## Mus musculus Psmb11 Proteasome subunit beta type-11

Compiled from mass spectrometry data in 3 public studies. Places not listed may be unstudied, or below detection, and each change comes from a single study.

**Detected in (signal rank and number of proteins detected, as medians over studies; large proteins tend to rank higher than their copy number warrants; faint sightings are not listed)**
  cortical thymic epithelial cells  rank 300 of 2900 (1 study)
  thymus  rank 1400 of 7900 (2 studies, 930 to 1900)

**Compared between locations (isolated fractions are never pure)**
  cTECs vs mTECs [Mus musculus]: 2.5× higher (n=3)